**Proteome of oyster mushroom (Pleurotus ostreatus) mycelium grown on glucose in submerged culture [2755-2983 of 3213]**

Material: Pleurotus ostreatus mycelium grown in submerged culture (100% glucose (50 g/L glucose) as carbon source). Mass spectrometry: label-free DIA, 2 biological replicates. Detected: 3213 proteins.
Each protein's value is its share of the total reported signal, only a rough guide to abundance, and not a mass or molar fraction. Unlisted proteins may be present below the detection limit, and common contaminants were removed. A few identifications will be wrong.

Symbol	Protein	Abundance (ppm)	Found in
PLEOSDRAFT_1089745	Lipoprotein	17	2/2
PLEOSDRAFT_1044661	Translin	17	2/2
PLEOSDRAFT_159586	AA_permease domain-containing protein	17	2/2
PLEOSDRAFT_1075775	DNA-directed RNA polymerase II subunit rpb7	17	2/2
PLEOSDRAFT_1111948	AAA domain-containing protein	17	2/2
PLEOSDRAFT_1039093	SH3 domain-containing protein	17	2/2
PLEOSDRAFT_1096412	GMC_OxRdtase_N domain-containing protein	17	2/2
PLEOSDRAFT_1048811	PseudoU_synth_1 domain-containing protein	17	2/2
PLEOSDRAFT_29191	PIN domain-like protein	17	2/2
PLEOSDRAFT_1043712	L-serine ammonia-lyase	17	2/2
PLEOSDRAFT_1077511	Clr2_transil domain-containing protein	17	2/2
PLEOSDRAFT_1076227	AB hydrolase-1 domain-containing protein	17	2/2
PLEOSDRAFT_1062816	DUF2235 domain-containing protein	17	2/2
PLEOSDRAFT_1073929	Protein kinase domain-containing protein	17	2/2
PLEOSDRAFT_34516	Alpha-1,2-mannosyltransferase	17	2/2
PLEOSDRAFT_24082	Exocyst subunit Exo70 family protein	17	2/2
PLEOSDRAFT_1034155	S5 DRBM domain-containing protein	17	2/2
PLEOSDRAFT_1089785	Dolichyl-phosphate beta-glucosyltransferase	17	2/2
PLEOSDRAFT_1095933	Protein kinase domain-containing protein	17	2/2
PLEOSDRAFT_1067204	Rho-GAP domain-containing protein	17	2/2
PLEOSDRAFT_1043893	MMS19 nucleotide excision repair protein	17	2/2
PLEOSDRAFT_1114223	VHS domain-containing protein	17	2/2
PLEOSDRAFT_176063	ER membrane protein complex subunit 10	17	2/2
PLEOSDRAFT_37148	FeS_assembly_P domain-containing protein	17	2/2
PLEOSDRAFT_1112068	PCI domain-containing protein	17	2/2
PLEOSDRAFT_1109025	Cytochrome P450	17	2/2
PLEOSDRAFT_1092102	CCDC50_N domain-containing protein	17	2/2
PLEOSDRAFT_1080979	Single hybrid motif-containing protein	17	2/2
PLEOSDRAFT_1013259	RPA43_OB domain-containing protein	17	2/2
PLEOSDRAFT_51252	RNA polymerase II-associated protein	17	2/2
PLEOSDRAFT_1053612	P-loop containing nucleoside triphosphate hydrolase protein	17	2/2
PLEOSDRAFT_38832	ABC transporter domain-containing protein	17	2/2
PLEOSDRAFT_49167	DAO domain-containing protein	17	2/2
PLEOSDRAFT_1062278	WD40 repeat-like protein	16	2/2
PLEOSDRAFT_60857	Peptide hydrolase	16	2/2
PLEOSDRAFT_62129	Phosphoglycerate mutase-like protein	16	2/2
PLEOSDRAFT_1061513	GST N-terminal domain-containing protein	16	2/2
PLEOSDRAFT_1062313	E3 ubiquitin-protein ligase	16	2/2
PLEOSDRAFT_1067004	GDP-Man:Man(3)GlcNAc(2)-PP-Dol alpha-1,2-mannosyltransferase	16	2/2
PLEOSDRAFT_1033006	2Fe-2S ferredoxin-type domain-containing protein	16	2/2
PLEOSDRAFT_1036048	PQQ-binding-like beta-propeller repeat protein	16	2/2
PLEOSDRAFT_172785	Autophagy-related protein 11	16	2/2
PLEOSDRAFT_1038730	AB hydrolase-1 domain-containing protein	16	2/2
PLEOSDRAFT_1068429	Synaptobrevin homolog YKT6	16	2/2
PLEOSDRAFT_1060499	Mitochondrial external NADH dehydrogenase, NDE1	16	2/2
PLEOSDRAFT_1089298	RBR-type E3 ubiquitin transferase	16	2/2
PLEOSDRAFT_36067	HDAC_interact domain-containing protein	16	2/2
PLEOSDRAFT_1092062	Uridine kinase	16	2/2
PLEOSDRAFT_1110559	mRNA splicing factor	16	2/2
PLEOSDRAFT_1042998	Dynamin-related protein DNM1	16	2/2
PLEOSDRAFT_1040521	C2H2-type domain-containing protein	16	2/2
PLEOSDRAFT_168320	N-acetyl-D-glucosamine kinase	16	2/2
PLEOSDRAFT_1079498	DUF221-domain-containing protein	16	2/2
PLEOSDRAFT_1091212	BPL/LPL catalytic domain-containing protein	16	2/2
PLEOSDRAFT_1101734	Tudor domain-containing protein	16	2/2
PLEOSDRAFT_1111359	DinB_2 domain-containing protein	16	2/2
PLEOSDRAFT_1088534	Protein priA	16	2/2
PLEOSDRAFT_1107468	Trimethyllysine dioxygenase	16	2/2
PLEOSDRAFT_1037445	PolyA_pol domain-containing protein	16	2/2
PLEOSDRAFT_14441	Asparagine--tRNA ligase	16	2/2
PLEOSDRAFT_1103493	Exocyst complex component Sec10	16	2/2
PLEOSDRAFT_1050952	DNA-directed RNA polymerases I, II, and III subunit RPABC5	16	2/2
PLEOSDRAFT_1074064	CMD domain-containing protein	16	2/2
PLEOSDRAFT_1067419	Protein msp1, mitochondrial	16	2/2
PLEOSDRAFT_1063643	FoP_duplication domain-containing protein	16	2/2
PLEOSDRAFT_1068722	Ceramide very long chain fatty acid hydroxylase	15	2/2
PLEOSDRAFT_1033726	AB hydrolase-1 domain-containing protein	15	2/2
PLEOSDRAFT_1113835	DUF1295-domain-containing protein	15	2/2
PLEOSDRAFT_1078106	Nucleoside diphosphatase Gda1	15	2/2
PLEOSDRAFT_1033437	Mitochondrial escape protein 2	15	2/2
PLEOSDRAFT_1031719	Ras-domain-containing protein	15	2/2
PLEOSDRAFT_20097	MoCF_biosynth domain-containing protein	15	2/2
PLEOSDRAFT_1095075	O-acetylhomoserine (Thiol)-lyase	15	2/2
PLEOSDRAFT_1068280	Carboxymuconolactone decarboxylase	15	2/2
PLEOSDRAFT_1014657	2,5-diamino-6-ribosylamino-4(3H)-pyrimidinone 5'-phosphate reductase	15	2/2
PLEOSDRAFT_1012333	DUF1917-domain-containing protein	15	2/2
PLEOSDRAFT_1056854	Terpenoid synthase	15	2/2
PLEOSDRAFT_1090134	SET domain-containing protein	15	2/2
PLEOSDRAFT_24579	RNA polymerase Rpb6	15	2/2
PLEOSDRAFT_1031557	ESCRT-I complex subunit TSG101	15	2/2
PLEOSDRAFT_61612	APH domain-containing protein	15	2/2
PLEOSDRAFT_155791	Ribonuclease T(2)	15	2/2
PLEOSDRAFT_1095634	Peptidase S74 domain-containing protein	15	2/2
PLEOSDRAFT_20801	RPOLD domain-containing protein	15	2/2
PLEOSDRAFT_1091709	Senescence domain-containing protein	15	2/2
PLEOSDRAFT_1035922	HDAC_interact domain-containing protein	15	2/2
PLEOSDRAFT_1102869	IF3_C domain-containing protein	15	2/2
PLEOSDRAFT_1078778	Carn_acyltransf domain-containing protein	15	2/2
PLEOSDRAFT_1044314	NAD(P)H-hydrate epimerase	15	2/2
PLEOSDRAFT_23655	Non-specific serine/threonine protein kinase	15	2/2
PLEOSDRAFT_1062865	Protein kinase domain-containing protein	15	2/2
PLEOSDRAFT_1075524	H/ACA ribonucleoprotein complex subunit NOP10	15	2/2
PLEOSDRAFT_1042806	Dimer_Tnp_hAT domain-containing protein	15	2/2
PLEOSDRAFT_1064650	P-loop containing nucleoside triphosphate hydrolase protein	15	2/2
PLEOSDRAFT_1090707	t-SNARE coiled-coil homology domain-containing protein	15	2/2
PLEOSDRAFT_1092914	1-alkyl-2-acetylglycerophosphocholine esterase	15	2/2
PLEOSDRAFT_1111315	Carbonate dehydratase	15	2/2
PLEOSDRAFT_1099432	XAP5-domain-containing protein	15	2/2
PLEOSDRAFT_1047065	Transcription initiation factor IIF subunit beta	15	2/2
PLEOSDRAFT_162108	HD domain-containing protein	15	2/2
PLEOSDRAFT_168592	GATA-type domain-containing protein	15	2/2
PLEOSDRAFT_23354	tRNA (adenine(58)-N(1))-methyltransferase non-catalytic subunit TRM6	15	2/2
PLEOSDRAFT_1041783	TPR_REGION domain-containing protein	15	2/2
PLEOSDRAFT_1074025	FAD-binding PCMH-type domain-containing protein	15	2/2
PLEOSDRAFT_1038094	Wheel domain-containing protein	15	2/2
PLEOSDRAFT_1054214	Fe2OG dioxygenase domain-containing protein	15	2/2
PLEOSDRAFT_1093200	Geranylgeranyl transferase type-2 subunit beta	15	2/2
PLEOSDRAFT_1111286	Mitochondrial carrier	15	2/2
LSM1	U6 snRNA-associated Sm-like protein LSm1	15	2/2
PLEOSDRAFT_1098760	Cupin domain-containing protein	14	2/2
PLEOSDRAFT_173713	Ubiquitinyl hydrolase 1	14	2/2
PLEOSDRAFT_1093620	ULP_PROTEASE domain-containing protein	14	2/2
PLEOSDRAFT_60725	Uncharacterized protein	14	2/2
PLEOSDRAFT_38448	ARID domain-containing protein	14	2/2
PLEOSDRAFT_1089149	Retinal short-chain dehydrogenase/reductase	14	2/2
PLEOSDRAFT_1111200	APH domain-containing protein	14	2/2
PLEOSDRAFT_47891	Cnn_1N domain-containing protein	14	2/2
TRM5	tRNA (guanine(37)-N1)-methyltransferase	14	2/2
PLEOSDRAFT_1112018	Peptidase A1 domain-containing protein	14	2/2
PLEOSDRAFT_1111598	Viral a-type inclusion protein repeat domain-containing protein	14	2/2
PLEOSDRAFT_1095804	Zinc finger, CCCH-type	14	2/2
PLEOSDRAFT_1106245	PKS_ER domain-containing protein	14	2/2
PLEOSDRAFT_1038176	GCV_T domain-containing protein	14	2/2
PLEOSDRAFT_1104939	Trafficking protein particle complex subunit 11	14	2/2
PLEOSDRAFT_1112885	Acetyl-CoA synthetase-like protein	14	2/2
PLEOSDRAFT_1045354	Tr-type G domain-containing protein	14	2/2
PLEOSDRAFT_1114274	Autophagy-related protein 4	14	2/2
PLEOSDRAFT_1111124	HCP-like protein	14	2/2
PLEOSDRAFT_1073760	Mog1p/PsbP-like protein	14	2/2
PLEOSDRAFT_1053971	DNA ligase	14	2/2
PLEOSDRAFT_1040730	Protein CASP	14	2/2
PLEOSDRAFT_1063885	AA_TRNA_LIGASE_II domain-containing protein	14	2/2
PLEOSDRAFT_1093665	Fungal_trans domain-containing protein	14	2/2
PLEOSDRAFT_1103355	YebC-like protein	14	2/2
PLEOSDRAFT_1078713	NAD(P)-bd_dom domain-containing protein	14	2/2
PLEOSDRAFT_1037384	WLM-domain-containing protein	14	2/2
PLEOSDRAFT_1078757	TPR_REGION domain-containing protein	14	2/2
PLEOSDRAFT_1019184	Methyltransf_25 domain-containing protein	14	2/2
PLEOSDRAFT_1024934	Ribonucloprotein	14	2/2
PLEOSDRAFT_1037380	Cytochrome P450	14	2/2
PLEOSDRAFT_1077273	CoA-transferase family III	14	2/2
PLEOSDRAFT_1056068	TPR_REGION domain-containing protein	14	2/2
PLEOSDRAFT_1031477	NLE domain-containing protein	14	2/2
PLEOSDRAFT_1051369	Endosomal peripheral membrane protein	14	2/2
PLEOSDRAFT_1102220	Sec1-like protein	14	2/2
PLEOSDRAFT_41319	Probable acetate kinase	14	2/2
PLEOSDRAFT_22057	Autophagy-related protein 2	14	2/2
PLEOSDRAFT_1101292	Fe-S_biosyn domain-containing protein	14	2/2
PLEOSDRAFT_1066284	Mitochondrial carrier	14	2/2
PLEOSDRAFT_1092749	Protein kinase domain-containing protein	13	2/2
COQ5	2-methoxy-6-polyprenyl-1,4-benzoquinol methylase, mitochondrial	13	2/2
PLEOSDRAFT_1099200	DNA primase large subunit	13	2/2
PLEOSDRAFT_51345	Efficient mitochondria targeting-associated protein 19	13	2/2
PLEOSDRAFT_61149	Ras GEF	13	2/2
NDUFB11	NADH dehydrogenase [ubiquinone] 1 beta subcomplex subunit 11, mitochondrial	13	2/2
PLEOSDRAFT_50073	KRR1 small subunit processome component	13	2/2
PLEOSDRAFT_12005	Mitochondrial inner membrane protease subunit 2	13	2/2
PLEOSDRAFT_174782	RGS domain-containing protein	13	2/2
PLEOSDRAFT_1062655	L-lactate dehydrogenase (Cytochrome)	13	2/2
PLEOSDRAFT_53276	Glycoside hydrolase family 105 protein	13	2/2
PLEOSDRAFT_32357	SnoaL-like domain-containing protein	13	2/2
PLEOSDRAFT_1039826	Exonuclease domain-containing protein	13	2/2
PLEOSDRAFT_159742	Deoxyribose-phosphate aldolase	13	2/2
PLEOSDRAFT_1087703	AN1-type domain-containing protein	13	2/2
PLEOSDRAFT_1038563	Exocyst complex component SEC15	13	2/2
PLEOSDRAFT_1089644	Leucine carboxyl methyltransferase 1	13	2/2
PLEOSDRAFT_1091061	S-adenosyl-L-methionine-dependent methyltransferase	13	2/2
PLEOSDRAFT_50365	DNA polymerase epsilon subunit	13	2/2
PLEOSDRAFT_1114153	Acyl-coenzyme A oxidase	13	2/2
PLEOSDRAFT_1031730	WSC domain-containing protein	13	2/2
PLEOSDRAFT_1029704	Carbonic anhydrase	13	2/2
PLEOSDRAFT_155735	Mitochondrial intermediate peptidase	13	2/2
PLEOSDRAFT_1052100	Mitochondrial proton/calcium exchanger protein	13	2/2
PLEOSDRAFT_31764	Ribosome biogenesis protein C8F11.04	13	2/2
PLEOSDRAFT_1032757	Kinesin motor domain-containing protein	13	2/2
PLEOSDRAFT_1036479	CN hydrolase domain-containing protein	13	2/2
PLEOSDRAFT_1076500	Endoplasmic reticulum junction formation protein lunapark	13	2/2
PLEOSDRAFT_1112320	Velvet domain-containing protein	13	2/2
PLEOSDRAFT_1059085	Glycoside hydrolase family 79 protein	13	2/2
PLEOSDRAFT_1091582	Dual-specificity kinase	13	2/2
PLEOSDRAFT_1113152	Phospholipid scramblase	13	2/2
PLEOSDRAFT_1077677	Metallophos domain-containing protein	13	2/2
PLEOSDRAFT_51149	Epimerase domain-containing protein	13	2/2
PLEOSDRAFT_17432	Rhodanese domain-containing protein	13	2/2
PLEOSDRAFT_1058703	Aa_trans domain-containing protein	13	2/2
PLEOSDRAFT_1097745	DSBA domain-containing protein	12	2/2
PLEOSDRAFT_1056583	ZT_dimer domain-containing protein	12	2/2
PLEOSDRAFT_1055711	TIP41-domain-containing protein	12	2/2
PLEOSDRAFT_25709	HAD-like protein	12	2/2
PLEOSDRAFT_50602	TYR_PHOSPHATASE_2 domain-containing protein	12	2/2
PLEOSDRAFT_1105412	Protein kinase domain-containing protein	12	2/2
PLEOSDRAFT_1025753	PWI domain-containing protein	12	2/2
PLEOSDRAFT_1094427	J domain-containing protein	12	2/2
PLEOSDRAFT_1076487	FAD-binding PCMH-type domain-containing protein	12	2/2
PLEOSDRAFT_1113890	GATA-type domain-containing protein	12	2/2
PLEOSDRAFT_1103034	Peroxisomal membrane protein PMP47B	12	2/2
PLEOSDRAFT_1093081	PAPS_reduct domain-containing protein	12	2/2
PLEOSDRAFT_1105086	Pkinase_fungal domain-containing protein	12	2/2
PLEOSDRAFT_1114089	DUF1687-domain-containing protein	12	2/2
PLEOSDRAFT_1078452	Fungal_trans domain-containing protein	12	2/2
PLEOSDRAFT_15107	UBC core domain-containing protein	12	2/2
PLEOSDRAFT_1094323	Protein kinase domain-containing protein	12	2/2
PLEOSDRAFT_1087470	Chromatin elongation factor SPT5	12	2/2
PLEOSDRAFT_1101521	BAT2_N domain-containing protein	12	2/2
PLEOSDRAFT_1058139	Peptidase A1 domain-containing protein	12	2/2
PLEOSDRAFT_1033229	Fe2OG dioxygenase domain-containing protein	12	2/2
PLEOSDRAFT_1057119	AAA domain-containing protein	12	2/2
PLEOSDRAFT_1011362	AAA domain-containing protein	12	2/2
PLEOSDRAFT_26034	Ribonucleoside-diphosphate reductase small chain	12	2/2
PLEOSDRAFT_1055199	Leucine-rich repeat domain-containing protein	12	2/2
PLEOSDRAFT_28828	Asparaginase	12	2/2
PLEOSDRAFT_1110990	Peptidyl-prolyl cis-trans isomerase	12	1/2
PLEOSDRAFT_49910	Structural maintenance of chromosomes protein	12	2/2
PLEOSDRAFT_153711	RRF domain-containing protein	12	2/2
PLEOSDRAFT_1090758	Metallophos domain-containing protein	12	2/2
PLEOSDRAFT_1095850	Non-specific serine/threonine protein kinase	12	2/2
PLEOSDRAFT_1065952	ERG4/ERG24 ergosterol biosynthesis protein	12	2/2
PLEOSDRAFT_1113596	Cytochrome P450	12	2/2
PLEOSDRAFT_1103267	Fungal_trans domain-containing protein	12	2/2
PLEOSDRAFT_1044138	Lectin	12	2/2
PLEOSDRAFT_49650	Oxidored_FMN domain-containing protein	12	2/2
PLEOSDRAFT_1076520	Fe2OG dioxygenase domain-containing protein	12	2/2
TAH18	NADPH-dependent diflavin oxidoreductase 1	12	2/2
PLEOSDRAFT_51517	DNA ligase	12	2/2
PLEOSDRAFT_1062997	VWFA domain-containing protein	12	2/2
PLEOSDRAFT_1044935	HIT domain-containing protein	12	2/2
PLEOSDRAFT_1039657	DUF1716 domain-containing protein	12	2/2
PLEOSDRAFT_1092636	Ribosome production factor 2 homolog	12	2/2
PLEOSDRAFT_1102997	Hydroxyacid-oxoacid transhydrogenase	11	2/2